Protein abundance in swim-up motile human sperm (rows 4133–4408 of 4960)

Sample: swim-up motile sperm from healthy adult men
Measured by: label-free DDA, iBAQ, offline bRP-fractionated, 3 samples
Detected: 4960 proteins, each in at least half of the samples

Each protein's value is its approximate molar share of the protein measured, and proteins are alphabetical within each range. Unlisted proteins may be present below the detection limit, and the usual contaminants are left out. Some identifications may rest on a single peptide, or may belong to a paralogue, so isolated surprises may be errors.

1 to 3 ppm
{"gene": "A6NNC1", "protein_name": "Putative POM121-like protein 1-like"}
{"gene": "ABCF2", "protein_name": "ATP-binding cassette sub-family F member 2"}
{"gene": "ABHD5", "protein_name": "1-acylglycerol-3-phosphate O-acyltransferase ABHD5"}
{"gene": "AFF4", "protein_name": "AF4/FMR2 family member 4"}
{"gene": "AFG2B", "protein_name": "ATPase family gene 2 protein homolog B"}
{"gene": "AHNAK2", "protein_name": "Protein AHNAK2"}
{"gene": "AKAP12", "protein_name": "A-kinase anchor protein 12"}
{"gene": "AKR1B10", "protein_name": "Aldo-keto reductase family 1 member B10"}
{"gene": "AMPD2", "protein_name": "AMP deaminase 2"}
{"gene": "ANKRD53", "protein_name": "Ankyrin repeat domain-containing protein 53"}
{"gene": "ANO5", "protein_name": "Anoctamin-5"}
{"gene": "APLP2", "protein_name": "Amyloid beta precursor like protein 2"}
{"gene": "ARL14EP", "protein_name": "ARL14 effector protein"}
{"gene": "ARL9", "protein_name": "ADP-ribosylation factor-like protein 9"}
{"gene": "ASAP2", "protein_name": "Arf-GAP with SH3 domain, ANK repeat and PH domain-containing protein 2"}
{"gene": "ASCC2", "protein_name": "Activating signal cointegrator 1 complex subunit 2"}
{"gene": "ATP11C", "protein_name": "Phospholipid-transporting ATPase IG"}
{"gene": "ATP2B1", "protein_name": "Plasma membrane calcium-transporting ATPase 1"}
{"gene": "AVL9", "protein_name": "Late secretory pathway protein AVL9 homolog"}
{"gene": "AZIN2", "protein_name": "Antizyme inhibitor 2"}
{"gene": "B4GALNT3", "protein_name": "Beta-1,4-N-acetylgalactosaminyltransferase 3"}
{"gene": "BAIAP2", "protein_name": "BAR/IMD domain-containing adapter protein 2"}
{"gene": "BIRC6", "protein_name": "Dual E2 ubiquitin-conjugating enzyme/E3 ubiquitin-protein ligase BIRC6"}
{"gene": "BTBD1", "protein_name": "BTB/POZ domain-containing protein 1"}
{"gene": "C17orf107", "protein_name": "Uncharacterized protein C17orf107"}
{"gene": "C1orf141", "protein_name": "Uncharacterized protein C1orf141"}
{"gene": "C1orf87", "protein_name": "Uncharacterized protein C1orf87"}
{"gene": "C20orf144", "protein_name": "Uncharacterized protein C20orf144"}
{"gene": "CAGE1", "protein_name": "Cancer-associated gene 1 protein"}
{"gene": "CAMK2B", "protein_name": "Calcium/calmodulin-dependent protein kinase type II subunit beta"}
{"gene": "CAPN7", "protein_name": "Calpain-7"}
{"gene": "CAPRIN1", "protein_name": "Caprin-1"}
{"gene": "CCDC15", "protein_name": "Coiled-coil domain-containing protein 15"}
{"gene": "CCDC22", "protein_name": "Coiled-coil domain-containing protein 22"}
{"gene": "CCDC6", "protein_name": "Coiled-coil domain-containing protein 6"}
{"gene": "CCDC70", "protein_name": "Coiled-coil domain-containing protein 70"}
{"gene": "CCDC82", "protein_name": "Coiled-coil domain-containing protein 82"}
{"gene": "CD37", "protein_name": "Leukocyte antigen CD37"}
{"gene": "CDC16", "protein_name": "Cell division cycle protein 16 homolog"}
{"gene": "CDK20", "protein_name": "Cyclin-dependent kinase 20"}
{"gene": "CENPS", "protein_name": "Centromere protein S"}
{"gene": "CEP120", "protein_name": "Centrosomal protein of 120 kDa"}
{"gene": "CFAP418", "protein_name": "Cilia- and flagella-associated protein 418"}
{"gene": "CHADL", "protein_name": "Chondroadherin-like protein"}
{"gene": "CHIC2", "protein_name": "Cysteine-rich hydrophobic domain-containing protein 2"}
{"gene": "CIP2A", "protein_name": "Protein CIP2A"}
{"gene": "CLCN3", "protein_name": "H(+)/Cl(-) exchange transporter 3"}
{"gene": "CLDND1", "protein_name": "Claudin domain-containing protein 1"}
{"gene": "CLHC1", "protein_name": "Clathrin heavy chain linker domain-containing protein 1"}
{"gene": "CLN5", "protein_name": "Bis(monoacylglycero)phosphate synthase CLN5"}
{"gene": "CLPTM1L", "protein_name": "Lipid scramblase CLPTM1L"}
{"gene": "CLSTN1", "protein_name": "Calsyntenin-1"}
{"gene": "CNTLN", "protein_name": "Centlein"}
{"gene": "CPT1C", "protein_name": "Palmitoyl thioesterase CPT1C"}
{"gene": "CRMP1", "protein_name": "Dihydropyrimidinase-related protein 1"}
{"gene": "CRPPA", "protein_name": "D-ribitol-5-phosphate cytidylyltransferase"}
{"gene": "CST6", "protein_name": "Cystatin-M"}
{"gene": "CTAGE9/CTAGE4/CTAGE8/…", "protein_name": "cTAGE family member 9"}
{"gene": "CTBS", "protein_name": "Di-N-acetylchitobiase"}
{"gene": "CTC1", "protein_name": "CST complex subunit CTC1"}
{"gene": "CTDSP2", "protein_name": "Carboxy-terminal domain RNA polymerase II polypeptide A small phosphatase 2"}
{"gene": "CXorf38", "protein_name": "Uncharacterized protein CXorf38"}
{"gene": "CYFIP2", "protein_name": "Cytoplasmic FMR1-interacting protein 2"}
{"gene": "DAP3", "protein_name": "Small ribosomal subunit protein mS29"}
{"gene": "DAW1", "protein_name": "Dynein assembly factor with WD repeat domains 1"}
{"gene": "DCST2", "protein_name": "DC-STAMP domain-containing protein 2"}
{"gene": "DENND2D", "protein_name": "DENN domain-containing protein 2D"}
{"gene": "DHCR24", "protein_name": "Delta(24)-sterol reductase"}
{"gene": "DHX29", "protein_name": "ATP-dependent RNA helicase DHX29"}
{"gene": "DIP2A", "protein_name": "Disco-interacting protein 2 homolog A"}
{"gene": "DNAH14", "protein_name": "Dynein axonemal heavy chain 14"}
{"gene": "DNAJC14", "protein_name": "DnaJ homolog subfamily C member 14"}
{"gene": "DNHD1", "protein_name": "Dynein heavy chain domain-containing protein 1"}
{"gene": "DOCK1", "protein_name": "Dedicator of cytokinesis protein 1"}
{"gene": "DOCK7", "protein_name": "Dedicator of cytokinesis protein 7"}
{"gene": "DPYSL3", "protein_name": "Dihydropyrimidinase-related protein 3"}
{"gene": "DUSP12", "protein_name": "Dual specificity protein phosphatase 12"}
{"gene": "DYDC2", "protein_name": "DPY30 domain-containing protein 2"}
{"gene": "EFCAB12", "protein_name": "EF-hand calcium-binding domain-containing protein 12"}
{"gene": "EFS", "protein_name": "Embryonal Fyn-associated substrate"}
{"gene": "EIF2S3B", "protein_name": "Eukaryotic translation initiation factor 2 subunit 3B"}
{"gene": "ELMO3", "protein_name": "Engulfment and cell motility protein 3"}
{"gene": "ENTPD5", "protein_name": "Nucleoside diphosphate phosphatase ENTPD5"}
{"gene": "EPB41L3", "protein_name": "Band 4.1-like protein 3"}
{"gene": "EPB41L5", "protein_name": "Band 4.1-like protein 5"}
{"gene": "EPDR1", "protein_name": "Mammalian ependymin-related protein 1"}
{"gene": "ERICH6", "protein_name": "Glutamate-rich protein 6"}
{"gene": "EVPL", "protein_name": "Envoplakin"}
{"gene": "EXOSC2", "protein_name": "Exosome complex component RRP4"}
{"gene": "FAM227A", "protein_name": "Protein FAM227A"}
{"gene": "FBLL1", "protein_name": "RNA 2'-O-methyltransferase FBLL1"}
{"gene": "FBLN1", "protein_name": "Fibulin-1"}
{"gene": "FBXO4", "protein_name": "F-box only protein 4"}
{"gene": "FERRY3", "protein_name": "Ferry endosomal RAB5 effector complex subunit 3"}
{"gene": "FHAD1", "protein_name": "Forkhead-associated domain-containing protein 1"}
{"gene": "FOCAD", "protein_name": "Focadhesin"}
{"gene": "GALNT7", "protein_name": "N-acetylgalactosaminyltransferase 7"}
{"gene": "GAS1", "protein_name": "Growth arrest-specific protein 1"}
{"gene": "GBP2", "protein_name": "Guanylate-binding protein 2"}
{"gene": "GGA3", "protein_name": "ADP-ribosylation factor-binding protein GGA3"}
{"gene": "GID4", "protein_name": "Glucose-induced degradation protein 4 homolog"}
{"gene": "GOLGA6C", "protein_name": "Golgin subfamily A member 6C"}
{"gene": "GOLGA6D", "protein_name": "Golgin subfamily A member 6D"}
{"gene": "GOLGA8A/GOLGA8B", "protein_name": "Golgin subfamily A member 8A"}
{"gene": "GOSR1", "protein_name": "Golgi SNAP receptor complex member 1"}
{"gene": "GOSR2", "protein_name": "Golgi SNAP receptor complex member 2"}
{"gene": "GRIP1", "protein_name": "Glutamate receptor-interacting protein 1"}
{"gene": "GSDMA", "protein_name": "Gasdermin-A"}
{"gene": "HAAO", "protein_name": "3-hydroxyanthranilate 3,4-dioxygenase"}
{"gene": "HARS2", "protein_name": "Histidine--tRNA ligase, mitochondrial"}
{"gene": "HSP90AB4P", "protein_name": "Putative heat shock protein HSP 90-beta 4"}
{"gene": "HSPBAP1", "protein_name": "HSPB1-associated protein 1"}
{"gene": "IGFBP5", "protein_name": "Insulin-like growth factor-binding protein 5"}
{"gene": "IL13RA2", "protein_name": "Interleukin-13 receptor subunit alpha-2"}
{"gene": "INPP5K", "protein_name": "Inositol polyphosphate 5-phosphatase K"}
{"gene": "IPO8", "protein_name": "Importin-8"}
{"gene": "IQCB1", "protein_name": "IQ calmodulin-binding motif-containing protein 1"}
{"gene": "IRF3", "protein_name": "Interferon regulatory factor 3"}
{"gene": "ISLR2", "protein_name": "Immunoglobulin superfamily containing leucine-rich repeat protein 2"}
{"gene": "ITGB1", "protein_name": "Integrin beta-1"}
{"gene": "ITPRIP", "protein_name": "Inositol 1,4,5-trisphosphate receptor-interacting protein"}
{"gene": "KEAP1", "protein_name": "Kelch-like ECH-associated protein 1"}
{"gene": "KIF2B", "protein_name": "Kinesin-like protein KIF2B"}
{"gene": "KIF3A", "protein_name": "Kinesin-like protein KIF3A"}
{"gene": "KLC2", "protein_name": "Kinesin light chain 2"}
{"gene": "KLC4", "protein_name": "Kinesin light chain 4"}
{"gene": "LAMTOR2", "protein_name": "Ragulator complex protein LAMTOR2"}
{"gene": "LIG3", "protein_name": "DNA ligase 3"}
{"gene": "LRRC28", "protein_name": "Leucine-rich repeat-containing protein 28"}
{"gene": "LRRC40", "protein_name": "Leucine-rich repeat-containing protein 40"}
{"gene": "LRRC63", "protein_name": "Leucine-rich repeat-containing protein 63"}
{"gene": "MAN2A1", "protein_name": "Alpha-mannosidase 2"}
{"gene": "MANBA", "protein_name": "Beta-mannosidase"}
{"gene": "MAPK7", "protein_name": "Mitogen-activated protein kinase 7"}
{"gene": "MARS2", "protein_name": "Methionine--tRNA ligase, mitochondrial"}
{"gene": "MAT1A", "protein_name": "S-adenosylmethionine synthase isoform type-1"}
{"gene": "MFAP3L", "protein_name": "Microfibrillar-associated protein 3-like"}
{"gene": "MICALL1", "protein_name": "MICAL-like protein 1"}
{"gene": "MON1A", "protein_name": "Vacuolar fusion protein MON1 homolog A"}
{"gene": "MON1B", "protein_name": "Vacuolar fusion protein MON1 homolog B"}
{"gene": "MORF4L1", "protein_name": "Mortality factor 4-like protein 1"}
{"gene": "MRPL1", "protein_name": "Large ribosomal subunit protein uL1m"}
{"gene": "MRPL18", "protein_name": "Large ribosomal subunit protein uL18m"}
{"gene": "MRPS18B", "protein_name": "Small ribosomal subunit protein mS40"}
{"gene": "MTM1", "protein_name": "Myotubularin"}
{"gene": "MTMR2", "protein_name": "Phosphatidylinositol-3,5-bisphosphate 3-phosphatase MTMR2"}
{"gene": "MTRF1L", "protein_name": "Peptide chain release factor 1-like, mitochondrial"}
{"gene": "MVB12A", "protein_name": "Multivesicular body subunit 12A"}
{"gene": "NBEAL1", "protein_name": "Neurobeachin-like protein 1"}
{"gene": "NDUFAF7", "protein_name": "Protein arginine methyltransferase NDUFAF7, mitochondrial"}
{"gene": "NECTIN3", "protein_name": "Nectin-3"}
{"gene": "NEK1", "protein_name": "Serine/threonine-protein kinase Nek1"}
{"gene": "NEURL1", "protein_name": "E3 ubiquitin-protein ligase NEURL1"}
{"gene": "NID1", "protein_name": "Nidogen-1"}
{"gene": "NLRC4", "protein_name": "NLR family CARD domain-containing protein 4"}
{"gene": "NPC1", "protein_name": "NPC intracellular cholesterol transporter 1"}
{"gene": "NRSN2", "protein_name": "Neurensin-2"}
{"gene": "NSMCE1", "protein_name": "Non-structural maintenance of chromosomes element 1 homolog"}
{"gene": "NSUN4", "protein_name": "5-cytosine rRNA methyltransferase NSUN4"}
{"gene": "NSUN7", "protein_name": "Putative methyltransferase NSUN7"}
{"gene": "NT5DC1", "protein_name": "5'-nucleotidase domain-containing protein 1"}
{"gene": "NUDT19", "protein_name": "Acyl-coenzyme A diphosphatase NUDT19"}
{"gene": "NUMA1", "protein_name": "Nuclear mitotic apparatus protein 1"}
{"gene": "ODC1", "protein_name": "Ornithine decarboxylase"}
{"gene": "OGA", "protein_name": "Protein O-GlcNAcase"}
{"gene": "OGFOD3", "protein_name": "2-oxoglutarate and iron-dependent oxygenase domain-containing protein 3"}
{"gene": "OLR1", "protein_name": "Oxidized low-density lipoprotein receptor 1"}
{"gene": "PAWR", "protein_name": "PRKC apoptosis WT1 regulator protein"}
{"gene": "PBK", "protein_name": "Lymphokine-activated killer T-cell-originated protein kinase"}
{"gene": "PCCA", "protein_name": "Propionyl-CoA carboxylase alpha chain, mitochondrial"}
{"gene": "PDK2", "protein_name": "[Pyruvate dehydrogenase (acetyl-transferring)] kinase isozyme 2, mitochondrial"}
{"gene": "PEX7", "protein_name": "Peroxisomal targeting signal 2 receptor"}
{"gene": "PFAS", "protein_name": "Phosphoribosylformylglycinamidine synthase"}
{"gene": "PGLYRP2", "protein_name": "N-acetylmuramoyl-L-alanine amidase"}
{"gene": "PHYHD1", "protein_name": "Phytanoyl-CoA dioxygenase domain-containing protein 1"}
{"gene": "PI4KA", "protein_name": "Phosphatidylinositol 4-kinase alpha"}
{"gene": "PIGH", "protein_name": "Phosphatidylinositol N-acetylglucosaminyltransferase subunit H"}
{"gene": "PIH1D1", "protein_name": "PIH1 domain-containing protein 1"}
{"gene": "PINK1", "protein_name": "Serine/threonine-protein kinase PINK1, mitochondrial"}
{"gene": "PJVK", "protein_name": "Pejvakin"}
{"gene": "PKD2L2", "protein_name": "Polycystin-2-like protein 2"}
{"gene": "PLCG2", "protein_name": "1-phosphatidylinositol 4,5-bisphosphate phosphodiesterase gamma-2"}
{"gene": "PLEKHA1", "protein_name": "Pleckstrin homology domain-containing family A member 1"}
{"gene": "POF1B", "protein_name": "Protein POF1B"}
{"gene": "POLI", "protein_name": "DNA polymerase iota"}
{"gene": "POLR2B", "protein_name": "DNA-directed RNA polymerase II subunit RPB2"}
{"gene": "PPIP5K2", "protein_name": "Inositol hexakisphosphate and diphosphoinositol-pentakisphosphate kinase 2"}
{"gene": "PPP1R9A", "protein_name": "Neurabin-1"}
{"gene": "PROM1", "protein_name": "Prominin-1"}
{"gene": "PRPH", "protein_name": "Peripherin"}
{"gene": "PTPN9", "protein_name": "Tyrosine-protein phosphatase non-receptor type 9"}
{"gene": "PYCR1", "protein_name": "Pyrroline-5-carboxylate reductase 1, mitochondrial"}
{"gene": "PYROXD1", "protein_name": "Pyridine nucleotide-disulfide oxidoreductase domain-containing protein 1"}
{"gene": "Q6ZSR9", "protein_name": "Uncharacterized protein FLJ45252"}
{"gene": "QRSL1", "protein_name": "Glutamyl-tRNA(Gln) amidotransferase subunit A, mitochondrial"}
{"gene": "RAB29", "protein_name": "Ras-related protein Rab-7L1"}
{"gene": "RBM25", "protein_name": "RNA-binding protein 25"}
{"gene": "RDX", "protein_name": "Radixin"}
{"gene": "RETSAT", "protein_name": "All-trans-retinol 13,14-reductase"}
{"gene": "RFFL", "protein_name": "E3 ubiquitin-protein ligase rififylin"}
{"gene": "RNF38", "protein_name": "E3 ubiquitin-protein ligase RNF38"}
{"gene": "RNLS", "protein_name": "Renalase"}
{"gene": "ROCK1", "protein_name": "Rho-associated protein kinase 1"}
{"gene": "RPA1", "protein_name": "Replication protein A 70 kDa DNA-binding subunit"}
{"gene": "RRP8", "protein_name": "Ribosomal RNA-processing protein 8"}
{"gene": "RUFY3", "protein_name": "Protein RUFY3"}
{"gene": "SARNP", "protein_name": "SAP domain-containing ribonucleoprotein"}
{"gene": "SCLY", "protein_name": "Selenocysteine lyase"}
{"gene": "SCYL2", "protein_name": "SCY1-like protein 2"}
{"gene": "SDC1", "protein_name": "Syndecan-1"}
{"gene": "SEC24D", "protein_name": "Protein transport protein Sec24D"}
{"gene": "SERAC1", "protein_name": "Protein SERAC1"}
{"gene": "SERPINA12", "protein_name": "Serpin A12"}
{"gene": "SF3A1", "protein_name": "Splicing factor 3A subunit 1"}
{"gene": "SH3RF2", "protein_name": "E3 ubiquitin-protein ligase SH3RF2"}
{"gene": "SIAH1/SIAH2", "protein_name": "E3 ubiquitin-protein ligase SIAH1"}
{"gene": "SLC16A10", "protein_name": "Monocarboxylate transporter 10"}
{"gene": "SLC25A51", "protein_name": "Mitochondrial nicotinamide adenine dinucleotide transporter SLC25A51"}
{"gene": "SLC30A9", "protein_name": "Proton-coupled zinc antiporter SLC30A9, mitochondrial"}
{"gene": "SLC38A7", "protein_name": "Sodium-coupled neutral amino acid transporter 7"}
{"gene": "SLC39A11", "protein_name": "Zinc transporter ZIP11"}
{"gene": "SLC41A3/SLC41A1/SLC41A2", "protein_name": "Solute carrier family 41 member 3"}
{"gene": "SLC9B2", "protein_name": "Sodium/hydrogen exchanger 9B2"}
{"gene": "SLC9C2", "protein_name": "Sodium/hydrogen exchanger 11"}
{"gene": "SLCO3A1", "protein_name": "Solute carrier organic anion transporter family member 3A1"}
{"gene": "SMC1B", "protein_name": "Structural maintenance of chromosomes protein 1B"}
{"gene": "SMC2", "protein_name": "Structural maintenance of chromosomes protein 2"}
{"gene": "SMCHD1", "protein_name": "Structural maintenance of chromosomes flexible hinge domain-containing protein 1"}
{"gene": "SMYD3", "protein_name": "Histone-lysine N-methyltransferase SMYD3"}
{"gene": "SSU72", "protein_name": "RNA polymerase II subunit A C-terminal domain phosphatase SSU72"}
{"gene": "STAM", "protein_name": "Signal transducing adapter molecule 1"}
{"gene": "STAT4", "protein_name": "Signal transducer and activator of transcription 4"}
{"gene": "STRN4", "protein_name": "Striatin-4"}
{"gene": "STX18", "protein_name": "Syntaxin-18"}
{"gene": "SYN1", "protein_name": "Synapsin-1"}
{"gene": "SYNCRIP", "protein_name": "Heterogeneous nuclear ribonucleoprotein Q"}
{"gene": "SYNJ1", "protein_name": "Synaptojanin-1"}
{"gene": "TBC1D13", "protein_name": "TBC1 domain family member 13"}
{"gene": "TBC1D9B", "protein_name": "TBC1 domain family member 9B"}
{"gene": "TC2N", "protein_name": "Tandem C2 domains nuclear protein"}
{"gene": "TDP2", "protein_name": "Tyrosyl-DNA phosphodiesterase 2"}
{"gene": "TENT5C", "protein_name": "Terminal nucleotidyltransferase 5C"}
{"gene": "TGFBR3", "protein_name": "Transforming growth factor beta receptor type 3"}
{"gene": "TGOLN2", "protein_name": "Trans-Golgi network integral membrane protein 2"}
{"gene": "TM9SF1", "protein_name": "Transmembrane 9 superfamily member 1"}
{"gene": "TMBIM1", "protein_name": "Protein lifeguard 3"}
{"gene": "TMEM134", "protein_name": "Transmembrane protein 134"}
{"gene": "TMEM185B", "protein_name": "Transmembrane protein 185B"}
{"gene": "TMEM222", "protein_name": "Transmembrane protein 222"}
{"gene": "TMEM223", "protein_name": "Transmembrane protein 223"}
{"gene": "TMEM232", "protein_name": "Transmembrane protein 232"}
{"gene": "TMEM81", "protein_name": "Transmembrane protein 81"}
{"gene": "TMPO", "protein_name": "Lamina-associated polypeptide 2, isoforms beta/gamma"}
{"gene": "TPRG1L", "protein_name": "Tumor protein p63-regulated gene 1-like protein"}
{"gene": "TRMT2A", "protein_name": "tRNA (uracil-5-)-methyltransferase homolog A"}
{"gene": "TRMT61B", "protein_name": "tRNA (adenine(58)-N(1))-methyltransferase, mitochondrial"}
{"gene": "TRNT1", "protein_name": "CCA tRNA nucleotidyltransferase 1, mitochondrial"}
{"gene": "TTC6", "protein_name": "Tetratricopeptide repeat protein 6"}
{"gene": "TTLL11/MRPL36", "protein_name": "Tubulin polyglutamylase TTLL11"}
{"gene": "TUBGCP4", "protein_name": "Gamma-tubulin complex component 4"}
{"gene": "TXNDC16", "protein_name": "Thioredoxin domain-containing protein 16"}
{"gene": "UBQLN1", "protein_name": "Ubiquilin-1"}
{"gene": "USP10", "protein_name": "Ubiquitin carboxyl-terminal hydrolase 10"}
{"gene": "USP24", "protein_name": "Ubiquitin carboxyl-terminal hydrolase 24"}
{"gene": "USP30", "protein_name": "Ubiquitin carboxyl-terminal hydrolase 30"}
{"gene": "VAMP7", "protein_name": "Vesicle-associated membrane protein 7"}
{"gene": "WASF2", "protein_name": "Actin-binding protein WASF2"}
{"gene": "WASH3P/WASH2P/WASHC1", "protein_name": "Putative WAS protein family homolog 3"}
{"gene": "WDR7", "protein_name": "WD repeat-containing protein 7"}
{"gene": "YRDC", "protein_name": "Threonylcarbamoyl-AMP synthase"}
{"gene": "ZBTB26", "protein_name": "Zinc finger and BTB domain-containing protein 26"}
{"gene": "ZC3HAV1", "protein_name": "Zinc finger CCCH-type antiviral protein 1"}
{"gene": "ZDHHC13", "protein_name": "Palmitoyltransferase ZDHHC13"}
{"gene": "ZFX/ZFY", "protein_name": "Zinc finger X-chromosomal protein"}
{"gene": "ZNF598", "protein_name": "E3 ubiquitin-protein ligase ZNF598"}
{"gene": "ZZEF1", "protein_name": "Zinc finger ZZ-type and EF-hand domain-containing protein 1"}